## Bacillus subtilis fliF – Flagellar M-ring protein

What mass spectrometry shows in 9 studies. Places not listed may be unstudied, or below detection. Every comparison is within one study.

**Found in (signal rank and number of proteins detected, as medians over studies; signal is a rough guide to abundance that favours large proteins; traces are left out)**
pellicle biofilm; #610 of 2500 (1 study)
cultured cells; #590 of 1700 (8 studies, middle half 420 to 940)

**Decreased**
Bacillus subtilis cultures grown in LB medium at 37 °C; 30 min at 54 °C vs before heat shock, ymcA deletion: 2.3-fold (n=3)
Bacillus subtilis cultures grown in LB medium at 37 °C; 60 min at 54 °C vs before heat shock, ymcA deletion: 2.4-fold (n=3)
Bacillus subtilis cultures grown in LB medium at 37 °C; ymcA deletion vs wild type, 60 min after shift to 54 °C: 3-fold (n=3)
pellicle biofilm of Bacillus subtilis NCIB 3610; 20 h vs 8 h of biofilm growth: 2.3-fold (n=3)
pellicle biofilm of Bacillus subtilis NCIB 3610; 32 h vs 8 h of biofilm growth: 2.7-fold (n=3)